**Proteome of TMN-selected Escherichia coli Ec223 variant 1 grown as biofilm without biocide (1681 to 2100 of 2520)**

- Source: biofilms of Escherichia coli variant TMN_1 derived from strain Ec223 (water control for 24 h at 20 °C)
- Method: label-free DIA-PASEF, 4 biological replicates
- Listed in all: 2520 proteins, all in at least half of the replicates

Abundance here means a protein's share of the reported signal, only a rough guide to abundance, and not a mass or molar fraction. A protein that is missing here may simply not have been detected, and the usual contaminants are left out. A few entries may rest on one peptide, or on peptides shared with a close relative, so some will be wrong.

Gene,Accession,Protein name,Abundance (ppm),Seen in
ycaQ,P75843,Interstrand DNA cross-link repair glycosylase,40,4/4
mukF,P60293,Chromosome partition protein MukF,40,4/4
nfi,P68739,Endonuclease V,40,3/4
thrP,P27837,Threonine/serine transporter ThrP,40,3/4
gfcD,P75882,Uncharacterized lipoprotein GfcD,40,4/4
yjjX,P39411,Inosine/xanthosine triphosphatase,40,4/4
sseB,P0AFZ1,Protein SseB,40,3/4
yraR,P45469,Putative NAD(P)-binding protein YraR,39,4/4
gcvA,P0A9F6,Glycine cleavage system transcriptional activator,39,3/4
moaC,P0A738,Cyclic pyranopterin monophosphate synthase,39,3/4
yefM,P69346,Antitoxin YefM,39,3/4
dgcJ,P76237,Probable diguanylate cyclase DgcJ,39,4/4
yjiM,P39384,Putative dehydratase subunit YjiM,39,4/4
yafK,P0AA99,"Putative L,D-transpeptidase YafK",39,4/4
glpC,P0A996,Anaerobic glycerol-3-phosphate dehydrogenase subunit C,39,4/4
acpT,P37623,4'-phosphopantetheinyl transferase AcpT,39,4/4
ypeA,P76539,Acetyltransferase YpeA,39,3/4
mrdB,P0ABG7,Peptidoglycan glycosyltransferase MrdB,39,3/4
yaiI,P0A8D3,UPF0178 protein YaiI,39,4/4
tag,P05100,DNA-3-methyladenine glycosylase 1,39,4/4
ybdF,P0AAT2,Uncharacterized protein YbdF,39,3/4
cmoB,P76291,tRNA U34 carboxymethyltransferase,38,3/4
ybfE,P0AAU7,Uncharacterized protein YbfE,38,3/4
fucO,P0A9S1,Lactaldehyde reductase,38,4/4
hexR,P46118,HTH-type transcriptional regulator HexR,38,4/4
sufE,P76194,Cysteine desulfuration protein SufE,38,4/4
tyrA,P07023,T-protein,38,4/4
ravA,P31473,Regulatory ATPase RavA,38,4/4
btuF,P37028,Vitamin B12-binding protein,38,4/4
punR,P0ACR2,HTH-type transcriptional regulator PunR,38,4/4
hemD,P09126,Uroporphyrinogen-III synthase,38,4/4
mltC,P0C066,Membrane-bound lytic murein transglycosylase C,38,3/4
yhbP,P67762,UPF0306 protein YhbP,38,4/4
yafV,Q47679,Omega-amidase YafV,38,4/4
metJ,P0A8U6,Met repressor,38,3/4
ruvB,P0A812,Holliday junction branch migration complex subunit RuvB,38,4/4
kdsC,P0ABZ4,3-deoxy-D-manno-octulosonate 8-phosphate phosphatase KdsC,38,4/4
aat,P0A8P1,Leucyl/phenylalanyl-tRNA--protein transferase,38,3/4
yhhT,P0AGM0,Putative transport protein YhhT,38,3/4
ybjD,P75828,Uncharacterized protein YbjD,37,4/4
ynjA,P76222,Uncharacterized protein YnjA,37,4/4
srkA,P0C0K3,Stress response kinase A,37,4/4
mlc,P50456,DNA-binding transcriptional repressor Mlc,37,4/4
yfeW,P77619,Putative D-alanyl-D-alanine carboxypeptidase,37,4/4
nudK,P37128,GDP-mannose pyrophosphatase,37,4/4
ybcH,P37325,Uncharacterized protein YbcH,37,4/4
ssuD,P80645,Alkanesulfonate monooxygenase,37,4/4
yicN,P0ADL3,Uncharacterized protein YicN,37,4/4
metF,P0AEZ1,"5,10-methylenetetrahydrofolate reductase",37,4/4
yafS,P75672,Uncharacterized protein YafS,37,3/4
tonB,P02929,Protein TonB,37,4/4
trxC,P0AGG4,Thioredoxin 2,37,4/4
dacB,P24228,D-alanyl-D-alanine carboxypeptidase DacB,37,4/4
ygfA,P0AC28,5-formyltetrahydrofolate cyclo-ligase,37,4/4
fetB,P77307,Probable iron export permease protein FetB,36,4/4
ychJ,P37052,UPF0225 protein YchJ,36,3/4
araF,P02924,L-arabinose-binding periplasmic protein,36,3/4
usg,P08390,USG-1 protein,36,4/4
mazG,P0AEY3,Nucleoside triphosphate pyrophosphohydrolase,36,4/4
arnT,P76473,Undecaprenyl phosphate-alpha-4-amino-4-deoxy-L-arabinose arabinosyl transferase,36,3/4
dgt,P15723,Deoxyguanosinetriphosphate triphosphohydrolase,36,4/4
mutT,P08337,8-oxo-dGTP diphosphatase,36,4/4
elaA,P0AEH3,Protein ElaA,36,4/4
yccS,P75870,Inner membrane protein YccS,36,3/4
rdsA,P37631,Ribosomal RNA dihydrouridine synthase,36,4/4
fdhF,P07658,Formate dehydrogenase H,36,4/4
paaZ,P77455,Bifunctional protein PaaZ,36,4/4
ynjH,P76227,Uncharacterized protein YnjH,36,3/4
emtA,P0C960,Endo-type membrane-bound lytic murein transglycosylase A,36,3/4
zntB,P64423,Zinc transport protein ZntB,36,4/4
ydiV,P76204,Putative anti-FlhC(2)FlhD(4) factor YdiV,36,3/4
glcD,P0AEP9,Glycolate oxidase subunit GlcD,36,4/4
folK,P26281,2-amino-4-hydroxy-6-hydroxymethyldihydropteridine pyrophosphokinase,36,4/4
galS,P25748,HTH-type transcriptional regulator GalS,36,4/4
asnC,P0ACI6,Regulatory protein AsnC,36,3/4
tabA,P0AF96,Toxin-antitoxin biofilm protein TabA,36,4/4
yeiW,P0AFT8,UPF0153 protein YeiW,36,4/4
yfjD,P37908,UPF0053 inner membrane protein YfjD,36,3/4
ydhJ,P76185,Uncharacterized protein YdhJ,35,4/4
ispE,P62615,4-diphosphocytidyl-2-C-methyl-D-erythritol kinase,35,3/4
ycjF,P0A8R7,UPF0283 membrane protein YcjF,35,4/4
sanA,P0AFY2,Protein SanA,35,4/4
hemF,P36553,Oxygen-dependent coproporphyrinogen-III oxidase,35,3/4
yijO,P32677,Uncharacterized HTH-type transcriptional regulator YijO,35,3/4
slmA,P0C093,Nucleoid occlusion factor SlmA,35,3/4
pdhR,P0ACL9,Pyruvate dehydrogenase complex repressor,35,3/4
wecF,P56258,TDP-N-acetylfucosamine:lipid II N-acetylfucosaminyltransferase,35,3/4
envZ,P0AEJ4,Sensor histidine kinase EnvZ,35,3/4
yhhA,P0ADX7,Uncharacterized protein YhhA,35,4/4
xylF,P37387,D-xylose-binding periplasmic protein,35,4/4
panE,P0A9J4,2-dehydropantoate 2-reductase,35,4/4
creA,P0AE91,Protein CreA,35,3/4
selU,P33667,tRNA 2-selenouridine synthase,34,3/4
bdcA,P39333,Cyclic-di-GMP-binding biofilm dispersal mediator protein,34,3/4
mocA,Q46810,Molybdenum cofactor cytidylyltransferase,34,4/4
comR,P75952,HTH-type transcriptional repressor ComR,34,3/4
nth,P0AB83,Endonuclease III,34,4/4
yohF,P33368,Uncharacterized oxidoreductase YohF,34,4/4
yhjD,P37642,Inner membrane protein YhjD,34,4/4
sapF,P0AAH8,Putrescine export system ATP-binding protein SapF,34,4/4
glpB,P13033,Anaerobic glycerol-3-phosphate dehydrogenase subunit B,33,3/4
ycgV,P76017,Probable autotransporter YcgV,33,4/4
leuD,P30126,3-isopropylmalate dehydratase small subunit,33,3/4
yigL,P27848,Pyridoxal phosphate phosphatase YigL,33,4/4
ompT,P09169,Protease 7,33,4/4
yjiN,P39385,Uncharacterized protein YjiN,33,3/4
kdsD,P45395,Arabinose 5-phosphate isomerase KdsD,33,3/4
ynfC,P67553,UPF0257 lipoprotein YnfC,33,4/4
ybhP,P0AAW1,Uncharacterized protein YbhP,33,4/4
rluE,P75966,Ribosomal large subunit pseudouridine synthase E,33,3/4
mobB,P32125,Molybdopterin-guanine dinucleotide biosynthesis adapter protein,33,4/4
bioH,P13001,Pimeloyl-[acyl-carrier protein] methyl ester esterase,33,3/4
ytfR,Q6BEX0,Galactofuranose transporter ATP-binding protein YtfR,33,4/4
flgH,P0A6S0,Flagellar L-ring protein,33,4/4
xylB,P09099,Xylulose kinase,33,4/4
gnsA,P0AC92,Protein GnsA,33,4/4
pdeL,P21514,Cyclic di-GMP phosphodiesterase PdeL,33,4/4
nadB,P10902,L-aspartate oxidase,32,3/4
arnD,P76472,Probable 4-deoxy-4-formamido-L-arabinose-phosphoundecaprenol deformylase ArnD,32,3/4
tar,P07017,Methyl-accepting chemotaxis protein II,32,4/4
fxsA,P37147,UPF0716 protein FxsA,32,4/4
kdpE,P21866,KDP operon transcriptional regulatory protein KdpE,32,3/4
ulaB,P69822,Ascorbate-specific PTS system EIIB component,32,3/4
mltG,P28306,Endolytic murein transglycosylase,32,3/4
yicS,Q2M7X4,Uncharacterized protein YicS,32,3/4
yccT,P0A8X4,UPF0319 protein YccT,32,3/4
ldcA,P76008,Murein tetrapeptide carboxypeptidase,32,4/4
dsdA,P00926,D-serine dehydratase,32,4/4
ogt,P0AFH0,Methylated-DNA--protein-cysteine methyltransferase,32,4/4
paoB,P77324,Aldehyde oxidoreductase FAD-binding subunit PaoB,32,4/4
ymjA,P0ACV8,Uncharacterized protein YmjA,32,4/4
fhuC,P07821,Iron(3+)-hydroxamate import ATP-binding protein FhuC,32,3/4
phoU,P0A9K7,Phosphate-specific transport system accessory protein PhoU,32,4/4
sbcB,P04995,Exodeoxyribonuclease I,32,4/4
pncB,P18133,Nicotinate phosphoribosyltransferase,32,4/4
glcE,P52073,Glycolate oxidase subunit GlcE,32,4/4
perM,P0AFI9,Putative permease PerM,32,3/4
cvrA,P76007,K(+)/H(+) antiporter NhaP2,32,4/4
pdxA,P19624,4-hydroxythreonine-4-phosphate dehydrogenase,32,4/4
rpsQ,P0AG63,Small ribosomal subunit protein uS17,32,4/4
modF,P31060,ABC transporter ATP-binding protein ModF,32,3/4
argA,P0A6C5,Amino-acid acetyltransferase,32,4/4
panZ,P37613,PanD regulatory factor,31,3/4
cyaY,P27838,Iron-sulfur cluster assembly protein CyaY,31,4/4
glpE,P0A6V5,Thiosulfate sulfurtransferase GlpE,31,4/4
macA,P75830,Macrolide export protein MacA,31,3/4
avtA,P09053,Valine--pyruvate aminotransferase,31,4/4
truC,P0AA41,tRNA pseudouridine synthase C,31,3/4
ubiH,P25534,2-octaprenyl-6-methoxyphenol hydroxylase,31,3/4
yihS,P32140,Sulfoquinovose isomerase,31,3/4
dnaE,P10443,DNA polymerase III subunit alpha,31,4/4
opgE,P75785,Phosphoethanolamine transferase OpgE,31,4/4
ltnD,Q46888,L-threonate dehydrogenase,31,4/4
ycfL,P75946,Uncharacterized protein YcfL,30,3/4
phoR,P08400,Phosphate regulon sensor protein PhoR,30,3/4
xdhB,Q46800,Putative xanthine dehydrogenase FAD-binding subunit XdhB,30,4/4
lolE,P75958,Lipoprotein-releasing system transmembrane protein LolE,30,4/4
ebgR,P06846,HTH-type transcriptional regulator EbgR,30,4/4
dkgB,P30863,Methylglyoxal reductase DkgB,30,4/4
zntR,P0ACS5,HTH-type transcriptional regulator ZntR,30,4/4
htrL,P25666,Protein HtrL,30,3/4
lpxL,P0ACV0,Lipid A biosynthesis lauroyltransferase,30,3/4
malI,P18811,Maltose regulon regulatory protein MalI,30,3/4
lsrD,P0AFS1,Autoinducer 2 import system permease protein LsrD,30,3/4
cedA,P0AE60,Cell division activator CedA,30,4/4
hyaE,P19931,Hydrogenase-1 operon protein HyaE,30,4/4
ubiJ,P0ADP7,Ubiquinone biosynthesis accessory factor UbiJ,30,3/4
basS,P30844,Sensor protein BasS,30,4/4
paaH,P76083,3-hydroxyadipyl-CoA dehydrogenase,29,3/4
rep,P09980,ATP-dependent DNA helicase Rep,29,3/4
wecD,P27832,dTDP-fucosamine acetyltransferase,29,3/4
ygeR,Q46798,Uncharacterized lipoprotein YgeR,29,4/4
mgtA,P0ABB8,"Magnesium-transporting ATPase, P-type 1",29,4/4
dusC,P33371,tRNA-dihydrouridine(16) synthase,29,3/4
rbsA,P04983,Ribose import ATP-binding protein RbsA,29,4/4
mprA,P0ACR9,Transcriptional repressor MprA,29,4/4
yjjI,P37342,Uncharacterized protein YjjI,29,4/4
yfgJ,P76575,Uncharacterized protein YfgJ,29,3/4
narX,P0AFA2,Nitrate/nitrite sensor protein NarX,29,4/4
mdtM,P39386,Multidrug resistance protein MdtM,29,3/4
plsY,P60782,Probable glycerol-3-phosphate acyltransferase,29,4/4
tsr,P02942,Methyl-accepting chemotaxis protein I,29,4/4
bisC,P20099,Biotin sulfoxide reductase,29,4/4
pbpG,P0AFI5,D-alanyl-D-alanine endopeptidase,28,3/4
phoQ,P23837,Sensor protein PhoQ,28,4/4
rlmD,P55135,23S rRNA (uracil(1939)-C(5))-methyltransferase RlmD,28,3/4
dgcQ,P76330,Probable diguanylate cyclase DgcQ,28,3/4
ycbX,P75863,Uncharacterized protein YcbX,28,3/4
hcr,P75824,NADH oxidoreductase HCR,28,4/4
panB,P31057,3-methyl-2-oxobutanoate hydroxymethyltransferase,28,3/4
ghrA,P75913,Glyoxylate/hydroxypyruvate reductase A,28,4/4
yncG,P76117,Uncharacterized GST-like protein YncG,28,3/4
mdlA,P77265,Multidrug resistance-like ATP-binding protein MdlA,28,4/4
aroM,P0AE28,Protein AroM,28,4/4
yedK,P76318,Abasic site processing protein YedK,28,3/4
mutY,P17802,Adenine DNA glycosylase,28,3/4
ygbI,P52598,Uncharacterized HTH-type transcriptional regulator YgbI,27,3/4
yccF,P0AB12,Inner membrane protein YccF,27,4/4
narP,P31802,Nitrate/nitrite response regulator protein NarP,27,4/4
dpiA,P0AEF4,Transcriptional regulatory protein DpiA,27,4/4
yojI,P33941,ABC transporter ATP-binding/permease protein YojI,27,4/4
glpG,P09391,Rhomboid protease GlpG,27,4/4
dicA,P06966,HTH-type transcriptional regulator DicA,27,3/4
yciT,P76034,Uncharacterized HTH-type transcriptional regulator YciT,27,4/4
rbsR,P0ACQ0,Ribose operon repressor,27,4/4
uacR,Q46802,Putative uric acid sigma-54-dependent transcriptional regulator UacR,27,4/4
dtd,P0A6M4,D-aminoacyl-tRNA deacylase,27,4/4
ynjB,P76223,Protein YnjB,27,4/4
yibI,P32108,Uncharacterized protein YibI,27,2/4
fhlA,P19323,Formate hydrogenlyase transcriptional activator FhlA,26,4/4
dnaG,P0ABS5,DNA primase,26,4/4
rimI,P0A944,[Ribosomal protein bS18]-alanine N-acetyltransferase,26,4/4
amtB,P69681,Ammonium transporter AmtB,26,3/4
fsr,P52067,Fosmidomycin resistance protein,26,4/4
melB,P02921,Melibiose permease,26,3/4
yrfG,P64636,GMP/IMP nucleotidase YrfG,26,4/4
mpaA,P0ACV6,Murein peptide amidase A,26,4/4
mraY,P0A6W3,Phospho-N-acetylmuramoyl-pentapeptide-transferase,26,4/4
tdk,P23331,Thymidine kinase,26,4/4
ynfF,P77783,Probable dimethyl sulfoxide reductase chain YnfF,26,4/4
rpoH,P0AGB3,RNA polymerase sigma factor RpoH,26,4/4
ydcF,P34209,Protein YdcF,26,4/4
cheW,P0A964,Chemotaxis protein CheW,26,4/4
znuC,P0A9X1,Zinc import ATP-binding protein ZnuC,26,3/4
barA,P0AEC5,Signal transduction histidine-protein kinase BarA,26,4/4
yhdZ,P45769,Uncharacterized amino-acid ABC transporter ATP-binding protein YhdZ,26,4/4
puuE,P50457,4-aminobutyrate aminotransferase PuuE,26,4/4
clcA,P37019,H(+)/Cl(-) exchange transporter ClcA,26,3/4
kptA,P39380,RNA 2'-phosphotransferase,26,4/4
aroP,P15993,Aromatic amino acid transport protein AroP,26,3/4
bioA,P12995,Adenosylmethionine-8-amino-7-oxononanoate aminotransferase,25,3/4
yjjA,P18390,Uncharacterized protein YjjA,25,4/4
fepB,P0AEL6,Ferric enterobactin-binding periplasmic protein FepB,25,4/4
yicH,P31433,AsmA family protein YicH,25,4/4
mnmC,P77182,tRNA 5-methylaminomethyl-2-thiouridine biosynthesis bifunctional protein MnmC,25,3/4
dauA,P0AFR2,C4-dicarboxylic acid transporter DauA,25,3/4
rnhB,P10442,Ribonuclease HII,25,4/4
yejL,P0AD24,UPF0352 protein YejL,25,4/4
yeiS,P64536,Uncharacterized protein YeiS,25,3/4
dacD,P33013,D-alanyl-D-alanine carboxypeptidase DacD,25,4/4
flgL,P29744,Flagellar hook-associated protein 3,25,4/4
dmsD,P69853,Tat proofreading chaperone DmsD,25,4/4
recB,P08394,RecBCD enzyme subunit RecB,24,4/4
cspI,P0A986,Cold shock-like protein CspI,24,3/4
yihD,P0ADP9,Protein YihD,24,4/4
kefC,P03819,Glutathione-regulated potassium-efflux system protein KefC,24,4/4
decR,P0ACJ5,DNA-binding transcriptional activator DecR,24,3/4
chbG,P37794,Chitooligosaccharide deacetylase ChbG,24,3/4
caiD,P31551,Carnitinyl-CoA dehydratase,24,3/4
yigI,P0ADP2,Medium/long-chain acyl-CoA thioesterase YigI,24,4/4
eptA,P30845,Phosphoethanolamine transferase EptA,24,3/4
ddpX,P77790,D-alanyl-D-alanine dipeptidase,24,3/4
paaX,P76086,Transcriptional repressor PaaX,24,4/4
uxuR,P39161,Uxu operon transcriptional regulator,24,3/4
ratA,P0AGL5,Ribosome association toxin RatA,24,4/4
paoA,P77165,Aldehyde oxidoreductase iron-sulfur-binding subunit PaoA,24,3/4
ubiX,P0AG03,Flavin prenyltransferase UbiX,23,3/4
mtlR,P0AF10,Mannitol operon repressor,23,3/4
thiB,P31550,Thiamine-binding periplasmic protein,23,4/4
hyaF,P19932,Hydrogenase-1 operon protein HyaF,23,3/4
hiuH,P76341,5-hydroxyisourate hydrolase,23,3/4
zapB,P0AF36,Cell division protein ZapB,23,3/4
sbmA,P0AFY6,Peptide antibiotic transporter SbmA,23,4/4
iap,P10423,Alkaline phosphatase isozyme conversion protein,23,4/4
yibQ,P37691,Uncharacterized protein YibQ,23,4/4
hemA,P0A6X1,Glutamyl-tRNA reductase,23,3/4
panF,P16256,Sodium/pantothenate symporter,23,4/4
yafE,P30866,Uncharacterized protein YafE,23,4/4
waaC,P24173,Lipopolysaccharide heptosyltransferase 1,23,3/4
nrdD,P28903,Anaerobic ribonucleoside-triphosphate reductase,23,3/4
yoaA,P76257,ATP-dependent DNA helicase YoaA,23,4/4
yliI,P75804,Aldose sugar dehydrogenase YliI,23,3/4
helD,P15038,DNA helicase IV,23,4/4
mngR,P13669,Mannosyl-D-glycerate transport/metabolism system repressor MngR,23,4/4
ybiA,P30176,N-glycosidase YbiA,23,4/4
csrD,P13518,RNase E specificity factor CsrD,23,4/4
caiB,P31572,L-carnitine CoA-transferase,23,3/4
surE,P0A840,5'/3'-nucleotidase SurE,23,3/4
yihM,P32134,Uncharacterized protein YihM,23,4/4
entF,P11454,Enterobactin synthase component F,23,3/4
puuD,P76038,Gamma-glutamyl-gamma-aminobutyrate hydrolase PuuD,23,3/4
ibaG,P0A9W6,Acid stress protein IbaG,22,4/4
glcA,Q46839,Glycolate permease GlcA,22,4/4
lysP,P25737,Lysine-specific permease LysP,22,4/4
yfiL,P11289,Uncharacterized protein YfiL,22,4/4
priA,P17888,Replication restart protein PriA,22,3/4
yfdC,P37327,Inner membrane protein YfdC,22,2/4
phoA,P00634,Alkaline phosphatase,22,4/4
xdhC,Q46801,Putative xanthine dehydrogenase iron-sulfur-binding subunit XdhC,22,3/4
trhO,P24188,tRNA uridine(34) hydroxylase,22,4/4
ymgD,P0AB46,Uncharacterized protein YmgD,22,4/4
ybhF,P0A9U1,Probable multidrug ABC transporter ATP-binding protein YbhF,22,3/4
mdtA,P76397,Multidrug resistance protein MdtA,22,4/4
kdgK,P37647,2-dehydro-3-deoxygluconokinase,22,3/4
tusE,P0AB18,Sulfurtransferase TusE,22,4/4
ispD,Q46893,2-C-methyl-D-erythritol 4-phosphate cytidylyltransferase,22,4/4
treR,P36673,HTH-type transcriptional regulator TreR,22,4/4
amiB,P26365,N-acetylmuramoyl-L-alanine amidase AmiB,22,4/4
ygfM,P64557,Uncharacterized protein YgfM,22,3/4
sapB,P0AGH3,Putrescine export system permease protein SapB,21,3/4
ycfJ,P0AB35,Uncharacterized protein YcfJ,21,4/4
fepA,P05825,Ferrienterobactin receptor,21,4/4
lhgD,P37339,L-2-hydroxyglutarate dehydrogenase,21,4/4
sapC,P0AGH5,Putrescine export system permease protein SapC,21,4/4
yfgG,P64545,Protein YfgG,21,4/4
pldB,P07000,Lysophospholipase L2,21,4/4
cheY,P0AE67,Chemotaxis protein CheY,21,4/4
ybhL,P0AAC4,Inner membrane protein YbhL,21,4/4
rlhA,P76104,23S rRNA 5-hydroxycytidine C2501 synthase,21,4/4
xerD,P0A8P8,Tyrosine recombinase XerD,21,3/4
flgM,P0AEM4,Negative regulator of flagellin synthesis,21,4/4
dxr,P45568,1-deoxy-D-xylulose 5-phosphate reductoisomerase,21,4/4
gntT,P39835,High-affinity gluconate transporter,21,3/4
ygiD,P24197,"4,5-DOPA dioxygenase extradiol",21,3/4
puuB,P37906,Gamma-glutamylputrescine oxidoreductase,21,3/4
priB,P07013,Replication restart protein PriB,21,3/4
kefF,P0A754,Glutathione-regulated potassium-efflux system ancillary protein KefF,21,3/4
mepK,P0AB06,"Peptidoglycan L,D-endopeptidase MepK",21,3/4
evgS,P30855,Sensor protein EvgS,21,3/4
ygaZ,P76630,Inner membrane protein YgaZ,21,3/4
tdcB,P0AGF6,L-threonine dehydratase catabolic TdcB,21,3/4
nanK,P45425,N-acetylmannosamine kinase,21,4/4
edd,P0ADF6,Phosphogluconate dehydratase,21,4/4
xseA,P04994,Exodeoxyribonuclease 7 large subunit,20,4/4
kduD,P37769,2-dehydro-3-deoxy-D-gluconate 5-dehydrogenase,20,3/4
basR,P30843,Transcriptional regulatory protein BasR,20,4/4
rnk,P0AFW4,Regulator of nucleoside diphosphate kinase,20,3/4
lgt,P60955,Phosphatidylglycerol--prolipoprotein diacylglyceryl transferase,20,3/4
narW,P19317,Probable nitrate reductase molybdenum cofactor assembly chaperone NarW,20,4/4
ybgC,P0A8Z3,Acyl-CoA thioester hydrolase YbgC,20,4/4
pliG,P76002,Inhibitor of g-type lysozyme,20,3/4
argI,P04391,Ornithine carbamoyltransferase subunit I,20,3/4
citT,P0AE74,Citrate/succinate antiporter,20,4/4
lplT,P39196,Lysophospholipid transporter LplT,20,3/4
pdeG,P75995,Probable cyclic di-GMP phosphodiesterase PdeG,20,3/4
ybjN,P0AAY6,Uncharacterized protein YbjN,20,4/4
ydcR,P77730,Uncharacterized HTH-type transcriptional regulator YdcR,20,3/4
kefG,P0A756,Glutathione-regulated potassium-efflux system ancillary protein KefG,20,4/4
sufD,P77689,Iron-sulfur cluster assembly protein SufD,20,4/4
fhuE,P16869,Hydroxamate siderophore receptor FhuE,20,3/4
ygeA,P03813,Broad specificity amino-acid racemase YgeA,20,3/4
nanM,P39371,N-acetylneuraminate epimerase,20,3/4
entA,P15047,"2,3-dihydro-2,3-dihydroxybenzoate dehydrogenase",19,3/4
nhaA,P13738,Na(+)/H(+) antiporter NhaA,19,3/4
ampE,P0AE14,Protein AmpE,19,4/4
aroL,P0A6E1,Shikimate kinase 2,19,2/4
recC,P07648,RecBCD enzyme subunit RecC,19,3/4
fcl,P32055,GDP-L-fucose synthase,19,4/4
ynjD,P76909,Uncharacterized ABC transporter ATP-binding protein YnjD,19,3/4
lysA,P00861,Diaminopimelate decarboxylase,19,3/4
qseC,P40719,Sensor protein QseC,19,4/4
ydcA,P0ACW4,Uncharacterized protein YdcA,19,3/4
metN,P30750,Methionine import ATP-binding protein MetN,19,3/4
yihL,P0ACM9,Uncharacterized HTH-type transcriptional regulator YihL,19,3/4
ybbP,P77504,Uncharacterized ABC transporter permease YbbP,19,4/4
tilS,P52097,tRNA(Ile)-lysidine synthase,19,3/4
mepA,P0C0T5,Penicillin-insensitive murein endopeptidase,19,4/4
flgE,P75937,Flagellar hook protein FlgE,19,4/4
otnI,Q46891,2-oxo-tetronate isomerase,19,4/4
hmp,P24232,Flavohemoprotein,19,4/4
puuA,P78061,Gamma-glutamylputrescine synthetase PuuA,19,3/4
entE,P10378,Enterobactin synthase component E,19,3/4
wcaI,P32057,Putative colanic acid biosynthesis glycosyl transferase WcaI,19,3/4
nemR,P67430,HTH-type transcriptional repressor NemR,19,3/4
ydjZ,P76221,TVP38/TMEM64 family inner membrane protein YdjZ,19,3/4
ccmH,P0ABM9,Cytochrome c-type biogenesis protein CcmH,19,3/4
cpxP,P0AE85,Periplasmic protein CpxP,19,3/4
plsX,P27247,Phosphate acyltransferase,19,4/4
ygdG,P38506,Flap endonuclease Xni,19,4/4
bsmA,P39297,Lipoprotein BsmA,18,3/4
tauD,P37610,Alpha-ketoglutarate-dependent taurine dioxygenase,18,3/4
mdlB,P0AAG5,Multidrug resistance-like ATP-binding protein MdlB,18,3/4
yjjU,P39407,Uncharacterized protein YjjU,18,4/4
potB,P0AFK4,Spermidine/putrescine transport system permease protein PotB,18,3/4
ybaL,P39830,Putative cation/proton antiporter YbaL,18,4/4
paaG,P77467,"1,2-epoxyphenylacetyl-CoA isomerase",18,3/4
nhaB,P0AFA7,Na(+)/H(+) antiporter NhaB,18,4/4
tusB,P45530,Protein TusB,18,3/4
pheP,P24207,Phenylalanine-specific permease,18,3/4
dinJ,Q47150,Antitoxin DinJ,18,3/4
gfcB,P75884,Uncharacterized lipoprotein GfcB,18,3/4
nfo,P0A6C1,Endonuclease 4,18,4/4
scpB,P52045,Methylmalonyl-CoA decarboxylase,18,3/4
ccmE,P69490,Cytochrome c-type biogenesis protein CcmE,17,4/4
otnK,Q46889,3-oxo-tetronate kinase,17,4/4
treF,P62601,Cytoplasmic trehalase,17,4/4
phnO,P16691,Aminoalkylphosphonate N-acetyltransferase,17,4/4
ispB,P0AD57,Octaprenyl diphosphate synthase,17,4/4
yeiI,P33020,Uncharacterized sugar kinase YeiI,17,3/4
yfhL,P52102,Ferredoxin YfhL,17,3/4
potH,P31135,Putrescine transport system permease protein PotH,17,3/4
fucR,P0ACK8,L-fucose operon activator,17,4/4
clpP,P0A6G7,ATP-dependent Clp protease proteolytic subunit,17,4/4
ybjT,P75822,Putative NAD(P)-binding protein YbjT,17,3/4
ybjX,P75829,Uncharacterized protein YbjX,17,3/4
cdsA,P0ABG1,Phosphatidate cytidylyltransferase,17,2/4
sdhC,P69054,Succinate dehydrogenase cytochrome b556 subunit,17,3/4
alkB,P05050,Alpha-ketoglutarate-dependent dioxygenase AlkB,17,3/4
yoaE,P0AEC0,UPF0053 inner membrane protein YoaE,17,3/4
leuA,P09151,2-isopropylmalate synthase,17,4/4
ybiO,P75783,Moderate conductance mechanosensitive channel YbiO,17,3/4
ssuA,P75853,Putative aliphatic sulfonates-binding protein,17,3/4
proXp-y,P64483,Multifunctional Ser/Thr-tRNA deacylase ProXp-y,17,3/4
ybdG,P0AAT4,Mechanosensing system component YbdG,17,3/4
tcyN,P37774,L-cystine transport system ATP-binding protein TcyN,17,3/4
paoC,P77489,Aldehyde oxidoreductase molybdenum-binding subunit PaoC,16,3/4
trpGD,P00904,Bifunctional protein TrpGD,16,3/4
pdeC,P32701,Probable cyclic di-GMP phosphodiesterase PdeC,16,3/4
clsC,P75919,Cardiolipin synthase C,16,4/4
priC,P23862,Replication restart protein PriC,16,3/4
mlaE,P64606,Intermembrane phospholipid transport system permease protein MlaE,16,3/4
yedJ,P46144,Uncharacterized protein YedJ,16,3/4
bioF,P12998,8-amino-7-oxononanoate synthase,16,3/4
mscM,P39285,Miniconductance mechanosensitive channel MscM,16,4/4
ypdB,P0AE39,Transcriptional regulatory protein YpdB,16,3/4
rbsC,P0AGI1,Ribose import permease protein RbsC,16,3/4
puuC,P23883,NADP/NAD-dependent aldehyde dehydrogenase PuuC,16,4/4
tusC,P45531,Protein TusC,16,3/4
cobT,P36562,Nicotinate-nucleotide--dimethylbenzimidazole phosphoribosyltransferase,16,4/4
yohD,P33366,Inner membrane protein YohD,16,3/4